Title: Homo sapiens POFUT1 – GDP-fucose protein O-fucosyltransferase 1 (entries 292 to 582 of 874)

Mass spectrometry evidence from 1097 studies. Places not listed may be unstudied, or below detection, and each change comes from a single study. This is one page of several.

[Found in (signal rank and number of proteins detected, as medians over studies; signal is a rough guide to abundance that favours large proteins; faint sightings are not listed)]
- ML-2 cells | rank 1800 of 5800 (1 study)
- HK-2 cells (Homo sapiens with Severe acute respiratory syndrome coronavirus 2) | rank 1600 of 4300 (1 study)
- iPSC-derived midbrain progenitor cells | rank 1900 of 6700 (1 study)
- fibroblasts (Homo sapiens with human cytomegalovirus) | rank 1900 of 6600 (1 study)
- SK-N-BE(2)-C cells | rank 1600 of 4700 (1 study)
- HMEC-1 cells | rank 1400 of 3300 (1 study)
- DAOY cells | rank 1800 of 5900 (2 studies, 1100 to 2500)
- ovarian tumor | rank 2000 of 7300 (3 studies, 1700 to 2500)
- keratinocytes | rank 1500 of 4100 (6 studies, 1100 to 2900)
- tumor pericytes | rank 1800 of 5600 (1 study)
- melanoma | rank 2000 of 7400 (2 studies, 910 to 3200)
- AGS cells | rank 1700 of 5300 (3 studies, 1600 to 2800)
- THP-1 cells (Homo sapiens with Semliki Forest virus) | rank 1700 of 4900 (1 study)
- HAP1 cells | rank 2000 of 7100 (9 studies, middle half 1700 to 2500)
- SK-HEP-1 cells | rank 1400 of 3600 (1 study)
- WI-38 cells | rank 1200 of 2500 (1 study)
- A549 cells | rank 1900 of 6300 (27 studies, middle half 1400 to 2400)
- glioblastoma tumor | rank 1400 of 3100 (1 study)
- thyroid | rank 1100 of 2200 (1 study)
- SH-SY5Y cells | rank 2100 of 7300 (14 studies, middle half 1800 to 3100)
- MD55A3 cells | rank 2100 of 7700 (1 study)
- NCI-H23 cells | rank 1900 of 6100 (2 studies, 1500 to 2300)
- BE(2)-C cells | rank 1800 of 5400 (2 studies, 1600 to 2000)
- osteoblasts | rank 2000 of 7100 (1 study)
- ME-1 cells | rank 1800 of 5800 (1 study)
- skin fibroblasts | rank 1600 of 4300 (8 studies, middle half 1300 to 1900)
- urothelial tumor cells | rank 1500 of 3700 (1 study)
- iPSC-derived neural cells | rank 2200 of 8300 (1 study)
- low-grade serous ovarian carcinoma cell lines | rank 1800 of 5500 (1 study)
- mesenchymal stem cells | rank 1700 of 4800 (4 studies, 1100 to 2100)
- Huh7 cells (Homo sapiens with Dengue virus) | rank 1000 of 1800 (1 study)
- WaGa cells (Homo sapiens with Merkel cell polyomavirus) | rank 1600 of 4200 (1 study)
- lung adenocarcinoma cells | rank 2100 of 7100 (2 studies, 1700 to 2500)
- SK-N-SH cells (Homo sapiens with Japanese encephalitis virus) | rank 1400 of 3200 (1 study)
- internal thoracic artery endothelial cells | rank 1300 of 3000 (1 study)
- A549 cells (Homo sapiens with Influenza B virus) | rank 1800 of 5300 (1 study)
- HFF-1 cells (Homo sapiens with Monkeypox virus) | rank 1400 of 3000 (1 study)
- thoracic aorta | rank 2000 of 6800 (1 study)
- intracellular in epithelial cells (Pseudomonas aeruginosa with Homo sapiens) | rank 1600 of 4200 (1 study)
- LNCaP cells | rank 2000 of 6300 (5 studies, 1300 to 2500)
- HPAC cells | rank 1600 of 4300 (2 studies, 1600 to 1700)
- diffuse intrinsic pontine glioma cells | rank 1300 of 2600 (1 study)
- PL-21 cells | rank 1900 of 5700 (1 study)
- umbilical vein endothelial cells | rank 1900 of 5600 (4 studies, 1500 to 2500)
- HEK293T cells | rank 1900 of 5500 (39 studies, middle half 1700 to 2600)
- A673 cells | rank 1900 of 5900 (2 studies, 1500 to 2400)
- ACHN cells | rank 1500 of 3400 (1 study)
- coronary artery endothelial cells | rank 1600 of 3900 (4 studies, 620 to 1800)
- brainstem organoids | rank 1400 of 3000 (1 study)
- HEK293 cells | rank 2000 of 6100 (43 studies, middle half 1600 to 2500)
- acute myeloid leukemia cells | rank 1700 of 4300 (1 study)
- iPSC-derived cardioids | rank 1700 of 4600 (1 study)
- iPSC-derived cardiomyocytes | rank 2000 of 6100 (6 studies, 1700 to 2500)
- ARPE-19 cells | rank 2100 of 6600 (2 studies, 1400 to 2700)
- TEX cells | rank 2100 of 6800 (1 study)
- T-REx-293 cells | rank 2100 of 7100 (2 studies, 2100 to 2200)
- CFPAC-1 cells | rank 1200 of 2300 (1 study)
- neurons | rank 1900 of 5800 (1 study)
- SUIT-2 cells | rank 1300 of 2500 (1 study)
- bone marrow plasma cells | rank 1600 of 3900 (1 study)
- Patu-T cells | rank 1300 of 2800 (1 study)
- MNT-1 cells | rank 2000 of 5800 (2 studies, 1400 to 2500)
- iPSC-derived neuronal cells | rank 2300 of 7600 (1 study)
- iPSC-derived midbrain dopaminergic neurons | rank 2100 of 6800 (2 studies, 1900 to 2300)
- 2-cell embryo | rank 2000 of 6100 (1 study)
- iPSC-derived astrocytes (Homo sapiens with JC polyomavirus) | rank 2300 of 7600 (1 study)
- neuroblastoma cells | rank 1600 of 3800 (1 study)
- patient-derived tumoroids | rank 2100 of 6600 (1 study)
- Huh-7 Lunet cells | rank 1400 of 2700 (1 study)
- osteosarcoma cells | rank 2200 of 7100 (1 study)
- 293T cells (Homo sapiens with Severe acute respiratory syndrome coronavirus 2) | rank 2300 of 7600 (1 study)
- monocyte-derived macrophages | rank 2000 of 5700 (6 studies, 1400 to 2300)
- pancreatic islets | rank 1900 of 5200 (2 studies, 1600 to 2200)
- SU-DIPGXIII cells | rank 1400 of 2600 (1 study)
- HL-60 cells | rank 2000 of 5500 (4 studies, 1400 to 2400)
- THP-1 macrophages (Homo sapiens with Vaccinia virus) | rank 2200 of 7200 (1 study)
- iPSC-derived cardiac cells | rank 2200 of 6800 (1 study)
- cultured breast cell line | rank 2200 of 6900 (1 study)
- VCaP cells | rank 2100 of 6300 (2 studies)
- brain organoids (Homo sapiens with Oropouche virus) | rank 1900 of 5200 (1 study)
- 293T cells | rank 1900 of 5400 (2 studies, 1600 to 2300)
- endothelial cells | rank 1700 of 4300 (1 study)
- SK-N-SH cells (Homo sapiens with Severe acute respiratory syndrome coronavirus 2) | rank 1800 of 4600 (1 study)
- myocardium | rank 2100 of 6000 (1 study)
- HEL92.1.7 cells | rank 2000 of 5800 (1 study)
- OMM2.5 cells | rank 1600 of 3400 (1 study)
- 22Rv1 cells | rank 1900 of 5000 (6 studies, 1300 to 2400)
- telencephalic organoids | rank 2100 of 5900 (1 study)
- peripheral blood leukemia cells | rank 2000 of 5600 (3 studies, 2000 to 2100)
- MKL-1 cells (Homo sapiens with Merkel cell polyomavirus) | rank 1700 of 3900 (1 study)
- oocytes | rank 1200 of 1900 (1 study)
- VL-17A cells | rank 2100 of 6100 (1 study)
- U251 cells | rank 2000 of 5400 (3 studies, 1200 to 3100)
- visceral adipose tissue | rank 1300 of 2300 (3 studies, 1000 to 1400)
- Expi293F cells | rank 1600 of 3400 (1 study)
- exocrine pancreas | rank 2200 of 6700 (1 study)
- neutrophils | rank 1700 of 3900 (2 studies, 1500 to 2000)
- KG-1a cells | rank 2100 of 6000 (1 study)
- lung microvascular endothelial cells | rank 1900 of 4600 (1 study)
- hepatocyte-like cells | rank 1600 of 3300 (1 study)
- SK-OV-3 cells | rank 1700 of 3900 (3 studies, 1700 to 1800)
- mature monocyte-derived dendritic cells | rank 1700 of 3800 (1 study)
- OE19 cells | rank 1600 of 3200 (1 study)
- Huh7 cells (Homo sapiens with Poliovirus) | rank 1200 of 1800 (1 study)
- BxPC-3 cells | rank 1600 of 3300 (3 studies, 970 to 1600)
- MM.1S cells | rank 2100 of 5600 (8 studies, middle half 2000 to 2400)
- RPE1 cells | rank 1500 of 3000 (5 studies, 570 to 1900)
- A549-ACE2 cells (Homo sapiens with Severe acute respiratory syndrome coronavirus 2) | rank 2100 of 5700 (3 studies, 1600 to 2800)
- U1 cells (Homo sapiens with Human immunodeficiency virus 1) | rank 2200 of 6400 (1 study)
- HaCaT cells (Homo sapiens with Human alphaherpesvirus 1) | rank 2100 of 5800 (1 study)
- induced pluripotent stem cells | rank 2400 of 7500 (14 studies, middle half 2000 to 3000)
- left ventricle | rank 2000 of 5000 (5 studies, 1500 to 2900)
- KURAMOCHI cells | rank 2000 of 5100 (1 study)
- OVCAR-8 cells | rank 2200 of 6300 (2 studies, 1400 to 3100)
- AMO-1 cells | rank 2000 of 5300 (1 study)
- THP-1 cells | rank 2200 of 5900 (13 studies, middle half 1800 to 2400)
- HaCaT cells | rank 2000 of 4900 (6 studies, 810 to 3600)
- A549-ACE2 cells | rank 2100 of 5700 (3 studies, 1600 to 2900)
- T47D cells | rank 1700 of 3800 (7 studies, 1000 to 2500)
- skin organoid epidermis | rank 2400 of 7100 (1 study)
- HT-29 cells | rank 2400 of 7100 (6 studies, 1300 to 4400)
- aortic valve | rank 1700 of 3800 (1 study)
- pheochromocytoma cells | rank 1700 of 3600 (1 study)
- monocyte-derived mature dendritic cells | rank 1800 of 3900 (1 study)
- mature monocyte-derived dendritic cells (Homo sapiens with human herpesvirus 2) | rank 1800 of 3800 (1 study)
- CCRF-CEM cells | rank 1700 of 3600 (1 study)
- cortical organoids | rank 2000 of 4900 (4 studies, 1500 to 2200)
- monocyte-derived mature dendritic cells (Homo sapiens with Human alphaherpesvirus 1) | rank 1800 of 3900 (1 study)
- H1792 cells | rank 1500 of 2900 (1 study)
- kidney tubular epithelial cells | rank 2700 of 9200 (1 study)
- SIG-M5 cells | rank 2200 of 5800 (1 study)
- cardiac organoids | rank 2000 of 5100 (2 studies, 1800 to 2300)
- BeWo b30 cells | rank 1800 of 4000 (1 study)
- interventricular septum | rank 2100 of 5400 (1 study)
- liver sinusoidal endothelial cells | rank 2400 of 6800 (1 study)
- trophoblast stem cells | rank 2100 of 5200 (2 studies, 1600 to 2500)
- SW48 cells | rank 1700 of 3400 (1 study)
- meningioma | rank 1300 of 2100 (1 study)
- muscle-tendon tissue | rank 1600 of 3000 (1 study)
- PC-3 and PC-3M cells | rank 1500 of 2600 (1 study)
- K562 cells | rank 2300 of 6200 (20 studies, middle half 1900 to 2700)
- A2780 cells | rank 2300 of 6100 (4 studies, 1100 to 3500)
- Ishikawa cells | rank 2100 of 5400 (2 studies, 1400 to 2900)
- AML blasts | rank 2200 of 5800 (2 studies)
- SET-2 cells | rank 2200 of 5900 (1 study)
- UM-UC-3 cells | rank 2100 of 5200 (1 study)
- HLE-B3 cells | rank 2000 of 4600 (1 study)
- MEL202 R625G-DEG cells | rank 2600 of 7900 (1 study)
- Ewing sarcoma xenograft tumors (Homo sapiens with Mus musculus) | rank 2200 of 5600 (1 study)
- hepatic stellate cells | rank 2300 of 6400 (1 study)
- MCF-7 cells | rank 2200 of 5400 (23 studies, middle half 1700 to 2900)
- RC-K8 cells | rank 2600 of 7800 (1 study)
- skeletal muscle myotubes | rank 1700 of 3400 (2 studies, 1500 to 2000)
- left ventricle myocardium | rank 1500 of 2700 (2 studies, 1400 to 1700)
- MDA-MB-231-LM2 cells | rank 2200 of 5600 (1 study)
- MEG-01 cells | rank 2500 of 7300 (2 studies, 2400 to 2600)
- KG-1 cells | rank 2300 of 6000 (1 study)
- bronchoalveolar lavage fluid | rank 2000 of 4600 (1 study)
- colorectal tumor | rank 2100 of 5100 (4 studies, 960 to 3700)
- myospheres | rank 1500 of 2500 (1 study)
- HFF cells infected with parasites (Toxoplasma gondii with Homo sapiens) | rank 1900 of 4000 (1 study)
- LS174T cells | rank 2000 of 4700 (2 studies, 1700 to 2400)
- AML cells | rank 2300 of 5800 (4 studies, 860 to 3100)
- U937 cells | rank 2200 of 5400 (6 studies, 1000 to 3600)
- NCI-H292 cells | rank 1300 of 2000 (1 study)
- brain | rank 2200 of 5700 (2 studies, 1700 to 2800)
- urothelial cells | rank 2600 of 7500 (1 study)
- HCCLM3 cells | rank 2300 of 5800 (1 study)
- renal proximal tubular epithelial cells | rank 2600 of 7500 (1 study)
- stem cell-derived cardiomyocyte aggregates | rank 1900 of 4000 (1 study)
- head and neck squamous cell carcinoma tumor | rank 2900 of 9200 (1 study)
- Tig120 fibroblasts | rank 1800 of 3500 (1 study)
- anus | rank 1500 of 2600 (1 study)
- 3D bone model | rank 1700 of 3300 (1 study)
- BT12 cells | rank 1500 of 2400 (1 study)
- peripheral blood AML blasts | rank 2200 of 5500 (1 study)
- podocytes | rank 1600 of 2700 (2 studies, 1200 to 1900)
- THP-1 macrophages | rank 2100 of 4900 (7 studies, 1100 to 2600)
- MKN cells | rank 1400 of 2200 (1 study)
- Kasumi-1 cells | rank 2000 of 4500 (2 studies, 1400 to 2600)
- hepatocyte spheroids | rank 1800 of 3400 (2 studies, 1500 to 2000)
- DLD-1 cells | rank 2300 of 5600 (6 studies, 1700 to 2500)
- DU145 cells | rank 2400 of 6200 (2 studies, 1900 to 2900)
- intermediate monocytes | rank 1900 of 4100 (1 study)
- lung tumor | rank 2100 of 4700 (5 studies, 1600 to 3600)
- RPMI-8226 cells | rank 2400 of 6200 (2 studies, 1500 to 3300)
- BT-474 cells | rank 2300 of 5800 (4 studies, 2100 to 3300)
- Huh1 cells | rank 2300 of 5900 (2 studies, 2100 to 2500)
- GSC456 glioblastoma stem cells | rank 2500 of 7000 (1 study)
- kidney organoids | rank 1900 of 3800 (2 studies, 1700 to 2100)
- OVSAHO cells | rank 2100 of 5000 (1 study)
- OCI-AML2 cells | rank 2400 of 6100 (1 study)
- PLB-985 cells | rank 2300 of 5900 (1 study)
- SK-N-BE(2) cells | rank 2500 of 6600 (2 studies, 2300 to 2600)
- right ventricle myocardium | rank 1600 of 2600 (1 study)
- HFFF-TERT fibroblasts (Homo sapiens with human cytomegalovirus) | rank 2300 of 5800 (1 study)
- monocyte-derived mature dendritic cells (Homo sapiens with Human alphaherpesvirus 2) | rank 1900 of 3900 (1 study)
- esophagus | rank 2300 of 5800 (3 studies, 1300 to 4100)
- fibroblasts (Homo sapiens with Murine respirovirus) | rank 2600 of 7300 (1 study)
- KMS-34 cells | rank 2100 of 4700 (1 study)
- colorectal adenoma | rank 2400 of 6300 (2 studies, 2400 to 2500)
- A549 cells (Homo sapiens with Simian adenovirus Y25 with Severe acute respiratory syndrome coronavirus 2) | rank 2500 of 6400 (1 study)
- amnion | rank 1400 of 2100 (1 study)
- HBLAK cells | rank 1500 of 2400 (1 study)
- coronary artery smooth muscle cells | rank 1800 of 3600 (2 studies, 1800 to 1900)
- Mono-Mac-6 cells | rank 2400 of 6000 (1 study)
- urothelial cells (Homo sapiens with BK polyomavirus) | rank 2700 of 7500 (1 study)
- oral squamous cell carcinoma | rank 2100 of 4600 (1 study)
- Huh7 xenograft tumor (Homo sapiens with Mus musculus) | rank 2100 of 4400 (1 study)
- UT-7 cells | rank 2400 of 5900 (1 study)
- meibomian gland carcinoma cells | rank 1900 of 3800 (1 study)
- QBI-293 cells | rank 2600 of 7000 (1 study)
- OE33 cells | rank 2100 of 4600 (2 studies, 1400 to 2900)
- right atrium | rank 2300 of 5200 (2 studies, 1800 to 2800)
- OCI-Ly1 cells | rank 2800 of 7900 (1 study)
- MOLM-13 cells | rank 2200 of 4800 (4 studies, 1200 to 2600)
- iPSC-derived neurons | rank 2700 of 7400 (4 studies, 1500 to 3300)
- OCI-AML5 cells | rank 2400 of 5900 (1 study)
- WM-266-4 cells | rank 1600 of 2500 (1 study)
- luminal progenitor cells | rank 2400 of 5800 (1 study)
- SK-N-BE(2) cells (Homo sapiens with Human alphaherpesvirus 3) | rank 2400 of 5600 (1 study)
- KM12L4a cells | rank 2400 of 5600 (1 study)
- JeKo-1 cells | rank 2400 of 5500 (1 study)
- MV4-11 cells | rank 2500 of 6300 (6 studies, 2300 to 2800)
- OKF6/TERT1 cells | rank 2000 of 4100 (1 study)
- SW480 and SW620 cells | rank 1900 of 3700 (1 study)
- PSN1 cells | rank 3000 of 8900 (1 study)
- colon cancer cells | rank 2500 of 6100 (1 study)
- KARPAS-45 cells | rank 1900 of 3400 (1 study)
- T cells | rank 2100 of 4400 (3 studies, 1500 to 3400)
- H460 cells | rank 2200 of 4800 (2 studies, 1700 to 2800)
- renal proximal tubular epithelial cells (Homo sapiens with BK polyomavirus) | rank 2800 of 7500 (1 study)
- jejunal enterocytes | rank 2500 of 6200 (1 study)
- MUTZ-3 cells | rank 2100 of 4200 (1 study)
- testis | rank 2500 of 5700 (1 study)
- neural stem cell spheroids | rank 1700 of 2600 (1 study)
- SK-MEL-2 cells | rank 2600 of 6600 (1 study)
- frontal lobe | rank 1800 of 3000 (1 study)
- pancreas | rank 2600 of 6400 (2 studies, 2400 to 2800)
- skeletal muscle | rank 2100 of 4200 (3 studies, 1700 to 2500)
- microglia | rank 2800 of 7200 (1 study)
- mature monocyte-derived dendritic cells (Homo sapiens with human herpesvirus 1) | rank 2000 of 3800 (1 study)
- heart | rank 1900 of 3500 (4 studies, 1100 to 2600)
- RPTEC/TERT1 cells | rank 1900 of 3300 (2 studies, 1500 to 2300)
- giant cell tumor of bone cells | rank 2800 of 7000 (1 study)
- A431/CCKBR cells | rank 2000 of 3500 (1 study)
- lung | rank 2500 of 5800 (5 studies, 1000 to 3800)
- SKM-1 cells | rank 2600 of 6000 (1 study)
- MCF10A cells | rank 2500 of 5600 (9 studies, middle half 1600 to 2800)
- NB1 cells | rank 3000 of 8300 (2 studies, 2900 to 3200)
- intestinal organoid monolayers (Homo sapiens with microbial community) | rank 2700 of 6300 (1 study)
- medulla oblongata | rank 1800 of 2900 (1 study)
- KM12 cells | rank 2500 of 5500 (2 studies, 2100 to 2800)
- pancreatic β-like cell spheroids | rank 1600 of 2400 (1 study)
- epidermis of skin equivalent | rank 2000 of 3700 (1 study)
- T2 cells | rank 2300 of 4700 (1 study)
- gingival fibroblasts (Homo sapiens with Human alphaherpesvirus 1) | rank 2400 of 5200 (1 study)
- brain microvascular endothelial cells | rank 2400 of 5100 (4 studies, 2100 to 2600)
- monocytes | rank 1800 of 2800 (1 study)
- P12-ICHIKAWA cells | rank 2000 of 3300 (1 study)
- Merkel cell carcinoma xenograft tumor (Homo sapiens with Mus musculus) | rank 3500 of 11000 (1 study)
- LOUCY cells | rank 2100 of 3600 (1 study)
- HGEK-16 gingival keratinocytes | rank 1900 of 3100 (1 study)
- colon | rank 2300 of 4600 (4 studies, 1000 to 2900)
- LPS141 cells | rank 2800 of 6600 (1 study)
- H1944 cells | rank 1800 of 2700 (1 study)
- CD34+ hematopoietic stem/progenitor cells | rank 2900 of 7000 (1 study)
- germinal vesicle oocytes | rank 2700 of 6000 (1 study)
- HCT116 cells | rank 2700 of 6000 (25 studies, middle half 2300 to 3200)
- colon mucosa | rank 2200 of 4100 (2 studies, 2100 to 2300)
- EOL-1 cells | rank 2700 of 5900 (1 study)
- RKO cells | rank 2700 of 5900 (5 studies, 1800 to 3200)
- MDA-MB-468 cells | rank 2700 of 6200 (4 studies, 2400 to 3400)
- HEL cells | rank 2600 of 5500 (1 study)
- embryonic stem cells | rank 2900 of 7100 (6 studies, 1900 to 4300)
- HGEK-16 gingival keratinocytes (Homo sapiens with Aggregatibacter aphrophilus with Aggregatibacter actinomycetemcomitans) | rank 2000 of 3300 (1 study)
- SeAx cells | rank 2100 of 3500 (1 study)
- thyroid gland | rank 2200 of 4100 (2 studies, 1700 to 2800)
- RS4;11 cells | rank 2700 of 5800 (1 study)
- pancreatic tumor | rank 3100 of 7600 (3 studies, 1700 to 3300)
- sputum | rank 1800 of 2600 (1 study)
- synovial membrane | rank 2900 of 7000 (1 study)
- JSQ-3 cells | rank 2000 of 3300 (1 study)
- ovarian clear cell carcinoma cells | rank 2800 of 6100 (1 study)
- OCI-AML3 cells | rank 2500 of 5100 (2 studies, 2300 to 2700)
- SD-1 cells | rank 2700 of 5700 (1 study)
- blastocyst | rank 2700 of 5800 (1 study)
- HPB-ALL cells | rank 2000 of 3200 (1 study)
- iPS cells | rank 3000 of 7100 (2 studies, 2800 to 3300)
- iris | rank 1900 of 2800 (1 study)
- retinal pigment epithelium | rank 3000 of 7100 (1 study)